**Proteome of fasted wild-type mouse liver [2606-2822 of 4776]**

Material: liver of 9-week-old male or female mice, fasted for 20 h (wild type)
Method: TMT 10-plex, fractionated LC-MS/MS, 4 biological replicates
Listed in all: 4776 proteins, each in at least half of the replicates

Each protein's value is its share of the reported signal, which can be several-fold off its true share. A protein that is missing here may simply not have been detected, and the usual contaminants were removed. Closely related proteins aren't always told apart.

| rank | symbol | protein name | abundance (ppm) |
| --- | --- | --- | --- |
| 2606 | Nudt4 | Diphosphoinositol polyphosphate phosphohydrolase 2 | 73 |
| 2607 | Apex1 | DNA repair nuclease/redox regulator APEX1 | 73 |
| 2608 | Exoc2 | Exocyst complex component 2 | 73 |
| 2609 | Scyl2 | SCY1-like protein 2 | 73 |
| 2610 | Abi1 | Abl interactor 1 | 73 |
| 2611 | Rabl3 | Rab-like protein 3 | 73 |
| 2612 | Cfdp1 | Craniofacial development protein 1 | 73 |
| 2613 | Agk | Acylglycerol kinase, mitochondrial | 73 |
| 2614 | Tbcd | Tubulin-specific chaperone D | 72 |
| 2615 | Cd1d1 | Antigen-presenting glycoprotein CD1d1 | 72 |
| 2616 | Ncstn | Nicastrin | 72 |
| 2617 | Ckap4 | Cytoskeleton-associated protein 4 | 72 |
| 2618 | Srp9 | Signal recognition particle 9 kDa protein | 72 |
| 2619 | Raph1 | Ras association (RalGDS/AF-6) and pleckstrin homology domains 1 | 72 |
| 2620 | Akap8 | A-kinase anchor protein 8 | 72 |
| 2621 | Atp6v1c1 | V-type proton ATPase subunit C 1 | 72 |
| 2622 | Nhp2 | H/ACA ribonucleoprotein complex subunit 2 | 72 |
| 2623 | Tmem109 | Voltage-gated monoatomic cation channel TMEM109 | 72 |
| 2624 | Them4 | Acyl-coenzyme A thioesterase THEM4 | 72 |
| 2625 | Eif1 | Eukaryotic translation initiation factor 1 | 72 |
| 2626 | Exosc8 | Exosome complex component RRP43 | 72 |
| 2627 | Erlec1 | Endoplasmic reticulum lectin 1 | 72 |
| 2628 | S100a9 | Protein S100-A9 | 72 |
| 2629 | Mrps11 | Small ribosomal subunit protein uS11m | 72 |
| 2630 | Rdh16f2 | Cis-retinol/3alpha hydroxysterol short-chain dehydrogenase-like protein | 72 |
| 2631 | Plek | Pleckstrin | 72 |
| 2632 | Mesd | LRP chaperone MESD | 72 |
| 2633 | Srsf11 | Serine and arginine-rich-splicing factor 11 | 72 |
| 2634 | Sec62 | Translocation protein SEC62 | 72 |
| 2635 | Lsg1 | Large subunit GTPase 1 homolog | 72 |
| 2636 | Mrpl24 | Large ribosomal subunit protein uL24m | 72 |
| 2637 | Hsd17b7 | 3-keto-steroid reductase/17-beta-hydroxysteroid dehydrogenase 7 | 72 |
| 2638 | Sh3d19 | SH3 domain-containing protein 19 | 72 |
| 2639 | Sema4g | Semaphorin-4G | 72 |
| 2640 | Cul5 | Cullin-5 | 72 |
| 2641 | Clic1 | Chloride intracellular channel protein 1 | 72 |
| 2642 | Dnajb4 | DnaJ homolog subfamily B member 4 | 71 |
| 2643 | Nipsnap2 | Protein NipSnap homolog 2 | 71 |
| 2644 | Arl6ip5 | PRA1 family protein 3 | 71 |
| 2645 | Fbxo6 | F-box only protein 6 | 71 |
| 2646 | Irf2bpl | Probable E3 ubiquitin-protein ligase IRF2BPL | 71 |
| 2647 | Mrrf | Ribosome-recycling factor, mitochondrial | 71 |
| 2648 | Mrpl12 | Large ribosomal subunit protein bL12m | 71 |
| 2649 | Fcsk | L-fucose kinase | 71 |
| 2650 | Septin8 | Septin-8 | 71 |
| 2651 | Serpinb9 | Leukocyte elastase inhibitor | 71 |
| 2652 | Cdh1 | Cadherin-1 | 71 |
| 2653 | Sphk2 | Sphingosine kinase 2 | 71 |
| 2654 | Mark2 | Serine/threonine-protein kinase MARK2 | 71 |
| 2655 | Sec23b | Protein transport protein Sec23B | 71 |
| 2656 | Marcksl1 | MARCKS-related protein | 71 |
| 2657 | Hsd17b6 | 17-beta-hydroxysteroid dehydrogenase type 6 | 71 |
| 2658 | Vps53 | Vacuolar protein sorting-associated protein 53 homolog | 71 |
| 2659 | Hmbs | Porphobilinogen deaminase | 71 |
| 2660 | Xrn1 | 5'-3' exoribonuclease 1 | 71 |
| 2661 | Sco1 | Protein SCO1 homolog, mitochondrial | 71 |
| 2662 | Kank1 | KN motif and ankyrin repeat domains 1 | 71 |
| 2663 | Cdk5 | Cyclin-dependent kinase 5 | 71 |
| 2664 | Slco2b1 | Solute carrier organic anion transporter family member 2B1 | 71 |
| 2665 | Sqstm1 | Sequestosome-1 | 71 |
| 2666 | Ipo5 | Importin-5 | 70 |
| 2667 | Hnrnpr | Heterogeneous nuclear ribonucleoprotein R | 70 |
| 2668 | Pmvk | Phosphomevalonate kinase | 70 |
| 2669 | Hmgn5 | High mobility group nucleosome-binding domain-containing protein 5 | 70 |
| 2670 | Lad1 | Ladinin-1 | 70 |
| 2671 | Hint3 | Adenosine 5'-monophosphoramidase HINT3 | 70 |
| 2672 | Tmed4 | Transmembrane emp24 domain-containing protein 4 | 70 |
| 2673 | Mrpl40 | Large ribosomal subunit protein mL40 | 70 |
| 2674 | Ppfibp2 | Liprin-beta-2 | 70 |
| 2675 | Os9 | Protein OS-9 | 70 |
| 2676 | Rpl36a-ps1 | Ribosomal protein L36A, pseudogene 1 | 70 |
| 2677 | Ranbp10 | Ran-binding protein 10 | 70 |
| 2678 | Tmem120a | Transmembrane protein 120A | 70 |
| 2679 | Dhrs7 | Dehydrogenase/reductase SDR family member 7 | 70 |
| 2680 | Magohb | Protein mago nashi homolog 2 | 70 |
| 2681 | Hdac1 | Histone deacetylase 1 | 70 |
| 2682 | Mtch1 | Mitochondrial carrier homolog 1 | 70 |
| 2683 | Galt | Galactose-1-phosphate uridylyltransferase | 70 |
| 2684 | Nceh1 | Neutral cholesterol ester hydrolase 1 | 70 |
| 2685 | Cog5 | Conserved oligomeric Golgi complex subunit 5 | 70 |
| 2686 | Tm9sf4 | Transmembrane 9 superfamily member 4 | 70 |
| 2687 | Pik3c2a | Phosphatidylinositol 4-phosphate 3-kinase C2 domain-containing subunit alpha | 70 |
| 2688 | Nop16 | Nucleolar protein 16 | 69 |
| 2689 | Uba3 | NEDD8-activating enzyme E1 catalytic subunit | 69 |
| 2690 | Pkp4 | Plakophilin-4 | 69 |
| 2691 | Brap | BRCA1-associated protein | 69 |
| 2692 | Znf326 | DBIRD complex subunit ZNF326 | 69 |
| 2693 | Cldn3 | Claudin-3 | 69 |
| 2694 | Fth1 | Ferritin heavy chain | 69 |
| 2695 | Acsl4 | Long-chain-fatty-acid--CoA ligase 4 | 69 |
| 2696 | Mapk14 | Mitogen-activated protein kinase 14 | 69 |
| 2697 | Mbl1 | Mannose-binding protein A | 69 |
| 2698 | Miga2 | Mitoguardin 2 | 69 |
| 2699 | Mtss1 | Protein MTSS 1 | 69 |
| 2700 | Rnps1 | RNA-binding protein with serine-rich domain 1 | 69 |
| 2701 | Etnk2 | Ethanolamine kinase 2 | 69 |
| 2702 | Selenos | Selenoprotein S | 69 |
| 2703 | Tmem205 | Transmembrane protein 205 | 69 |
| 2704 | Gosr2 | Golgi SNAP receptor complex member 2 | 68 |
| 2705 | Fam114a1 | Protein Noxp20 | 68 |
| 2706 | Aprt | Adenine phosphoribosyltransferase | 68 |
| 2707 | Kank2 | KN motif and ankyrin repeat domain-containing protein 2 | 68 |
| 2708 | Ptprf | Receptor-type tyrosine-protein phosphatase F | 68 |
| 2709 | Fxr2 | RNA-binding protein FXR2 | 68 |
| 2710 | Acot3 | Acyl-coenzyme A thioesterase 3 | 68 |
| 2711 | Get3 | ATPase GET3 | 68 |
| 2712 | Gstm5 | Glutathione S-transferase Mu 5 | 68 |
| 2713 | Brk1 | Protein BRICK1 | 68 |
| 2714 | Thumpd1 | THUMP domain-containing protein 1 | 68 |
| 2715 | Synj2bp | Synaptojanin-2-binding protein | 68 |
| 2716 | Cd82 | CD82 antigen | 68 |
| 2717 | F13b | Coagulation factor XIII B chain | 68 |
| 2718 | Fcgrt | IgG receptor FcRn large subunit p51 | 68 |
| 2719 | Mcmbp | Mini-chromosome maintenance complex-binding protein | 67 |
| 2720 | Uck1 | Uridine-cytidine kinase 1 | 67 |
| 2721 | C8g | Complement component C8 gamma chain | 67 |
| 2722 | Fam91a1 | Protein FAM91A1 | 67 |
| 2723 | Ptrh2 | Peptidyl-tRNA hydrolase 2, mitochondrial | 67 |
| 2724 | Ampd2 | AMP deaminase 2 | 67 |
| 2725 | Ero1a | ERO1-like protein alpha | 67 |
| 2726 | Cherp | Calcium homeostasis endoplasmic reticulum protein | 67 |
| 2727 | Pip4k2b | Phosphatidylinositol 5-phosphate 4-kinase type-2 beta | 67 |
| 2728 | Mcee | Methylmalonyl-CoA epimerase, mitochondrial | 67 |
| 2729 | Tmem19 | Transmembrane protein 19 | 67 |
| 2730 | Ggct | Gamma-glutamylcyclotransferase | 67 |
| 2731 | Fmo2 | Dimethylaniline monooxygenase [N-oxide-forming] 2 | 67 |
| 2732 | Vasp | Vasodilator-stimulated phosphoprotein | 67 |
| 2733 | Itih3 | Inter-alpha-trypsin inhibitor heavy chain H3 | 67 |
| 2734 | Ptpn23 | Tyrosine-protein phosphatase non-receptor type 23 | 67 |
| 2735 | Nagk | N-acetyl-D-glucosamine kinase | 67 |
| 2736 | Snrpa | U1 small nuclear ribonucleoprotein A | 67 |
| 2737 | Pcnp | PEST proteolytic signal-containing nuclear protein | 67 |
| 2738 | Gcc1 | GRIP and coiled-coil domain-containing protein 1 | 67 |
| 2739 | Phykpl | 5-phosphohydroxy-L-lysine phospho-lyase | 67 |
| 2740 | Ppme1 | Protein phosphatase methylesterase 1 | 67 |
| 2741 | Tcf25 | Ribosome quality control complex subunit TCF25 | 67 |
| 2742 | Cd300lg | CMRF35-like molecule 9 | 67 |
| 2743 | Mapre3 | Microtubule-associated protein RP/EB family member 3 | 67 |
| 2744 | Stx4 | Syntaxin-4 | 67 |
| 2745 | Ivns1abp | Influenza virus NS1A-binding protein homolog | 67 |
| 2746 | Ppox | Protoporphyrinogen oxidase | 67 |
| 2747 | Hspb8 | Heat shock protein beta-8 | 66 |
| 2748 | Icam1 | Intercellular adhesion molecule 1 | 66 |
| 2749 | Tapbpl | Tapasin-related protein | 66 |
| 2750 | Exosc2 | Exosome complex component RRP4 | 66 |
| 2751 | Rpl38 | Large ribosomal subunit protein eL38 | 66 |
| 2752 | Fads1 | Acyl-CoA (8-3)-desaturase | 66 |
| 2753 | Gprin3 | G protein-regulated inducer of neurite outgrowth 3 | 66 |
| 2754 | Chchd2 | Coiled-coil-helix-coiled-coil-helix domain-containing protein 2 | 66 |
| 2755 | Rprd1b | Regulation of nuclear pre-mRNA domain-containing protein 1B | 66 |
| 2756 | Bcas2 | Pre-mRNA-splicing factor SPF27 | 66 |
| 2757 | Galk2 | N-acetylgalactosamine kinase | 66 |
| 2758 | Sirt2 | NAD-dependent protein deacetylase sirtuin-2 | 66 |
| 2759 | Dohh | Deoxyhypusine hydroxylase | 66 |
| 2760 | Arf5 | ADP-ribosylation factor 5 | 66 |
| 2761 | Dtd2 | D-aminoacyl-tRNA deacylase 2 | 66 |
| 2762 | Papss1 | Bifunctional 3'-phosphoadenosine 5'-phosphosulfate synthase 1 | 66 |
| 2763 | Ube4a | Ubiquitin conjugation factor E4 A | 66 |
| 2764 | Actr1b | Beta-centractin | 66 |
| 2765 | Amfr | E3 ubiquitin-protein ligase AMFR | 66 |
| 2766 | Rpa1 | Replication protein A 70 kDa DNA-binding subunit | 65 |
| 2767 | Mgam | Maltase-glucoamylase | 65 |
| 2768 | Tor1aip2 | Torsin-1A-interacting protein 2 | 65 |
| 2769 | Derl1 | Derlin-1 | 65 |
| 2770 | Ctbs | Di-N-acetylchitobiase | 65 |
| 2771 | Csnk1d | Casein kinase I isoform delta | 65 |
| 2772 | Ptpn1 | Tyrosine-protein phosphatase non-receptor type 1 | 65 |
| 2773 | Dmd | Dystrophin | 65 |
| 2774 | Akr1c20 | Akr1c20 protein | 65 |
| 2775 | Pdcd5 | Programmed cell death protein 5 | 65 |
| 2776 | Preb | Guanine nucleotide-exchange factor SEC12 | 65 |
| 2777 | Mrpl43 | Large ribosomal subunit protein mL43 | 65 |
| 2778 | Fhit | Bis(5'-adenosyl)-triphosphatase | 65 |
| 2779 | Phkg2 | Phosphorylase b kinase gamma catalytic chain, liver/testis isoform | 65 |
| 2780 | Zbtb8os | Protein archease | 65 |
| 2781 | Heatr3 | HEAT repeat-containing protein 3 | 65 |
| 2782 | Nadsyn1 | Glutamine-dependent NAD(+) synthetase | 65 |
| 2783 | Smim26 | Gene model 561, (NCBI) | 65 |
| 2784 | Rsl1d1 | Ribosomal L1 domain-containing protein 1 | 65 |
| 2785 | Cops8 | COP9 signalosome complex subunit 8 | 65 |
| 2786 | Hras | GTPase HRas | 65 |
| 2787 | Glb1 | Beta-galactosidase | 64 |
| 2788 | Abca8b | ABC-type organic anion transporter ABCA8B | 64 |
| 2789 | Ugt1a5 | UDP-glucuronosyltransferase | 64 |
| 2790 | Snap47 | Synaptosomal-associated protein 47 | 64 |
| 2791 | Thoc2 | THO complex subunit 2 | 64 |
| 2792 | Ndufb7 | NADH dehydrogenase [ubiquinone] 1 beta subcomplex subunit 7 | 64 |
| 2793 | Tom1l2 | TOM1-like protein 2 | 64 |
| 2794 | Add1 | Alpha-adducin | 64 |
| 2795 | Gar1 | H/ACA ribonucleoprotein complex subunit 1 | 64 |
| 2796 | Paip2 | Polyadenylate-binding protein-interacting protein 2 | 64 |
| 2797 | Emc4 | ER membrane protein complex subunit 4 | 64 |
| 2798 | Dcakd | Dephospho-CoA kinase domain-containing protein | 64 |
| 2799 | Tmed5 | Transmembrane emp24 domain-containing protein 5 | 64 |
| 2800 | Vps29 | Vacuolar protein sorting-associated protein 29 | 63 |
| 2801 | Trabd | TraB domain-containing protein | 63 |
| 2802 | Tysnd1 | Peroxisomal leader peptide-processing protease | 63 |
| 2803 | Osbpl11 | Oxysterol-binding protein-related protein 11 | 63 |
| 2804 | Eif2ak2 | Interferon-induced, double-stranded RNA-activated protein kinase | 63 |
| 2805 | Acnat2 | Acyl-coenzyme A amino acid N-acyltransferase 2 | 63 |
| 2806 | Bco2 | Carotenoid-cleaving dioxygenase, mitochondrial | 63 |
| 2807 | Nucb2 | Nucleobindin-2 | 63 |
| 2808 | Slc27a4 | Long-chain fatty acid transport protein 4 | 63 |
| 2809 | Znf207 | BUB3-interacting and GLEBS motif-containing protein ZNF207 | 63 |
| 2810 | Copg2 | Coatomer subunit gamma-2 | 63 |
| 2811 | Bcas3 | BCAS3 microtubule associated cell migration factor | 63 |
| 2812 | Cd36 | Platelet glycoprotein 4 | 63 |
| 2813 | F11r | Junctional adhesion molecule A | 63 |
| 2814 | Camk2d | Calcium/calmodulin-dependent protein kinase type II subunit delta | 63 |
| 2815 | Pdk1 | [Pyruvate dehydrogenase (acetyl-transferring)] kinase isozyme 1, mitochondrial | 63 |
| 2816 | Lmf1 | Lipase maturation factor 1 | 63 |
| 2817 | Elac2 | Zinc phosphodiesterase ELAC protein 2 | 63 |
| 2818 | Dctn3 | Dynactin subunit 3 | 63 |
| 2819 | Bnip1 | Vesicle transport protein SEC20 | 63 |
| 2820 | Rab35 | Ras-related protein Rab-35 | 63 |
| 2821 | Gjb1 | Gap junction beta-1 protein | 63 |
| 2822 | Ppfia1 | Ppfia1 protein | 63 |